MGAL_10B004106 26S proteasome regulatory subunit 6B in Mytilus galloprovincialis

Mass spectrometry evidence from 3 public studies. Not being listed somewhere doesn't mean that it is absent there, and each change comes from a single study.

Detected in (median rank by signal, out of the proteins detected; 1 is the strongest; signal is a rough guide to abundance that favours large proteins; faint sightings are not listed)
oocytes; rank 410 of 2700 (1 study)
gill; rank 600 of 3600 (1 study)
hemocytes; rank 660 of 1100 (1 study)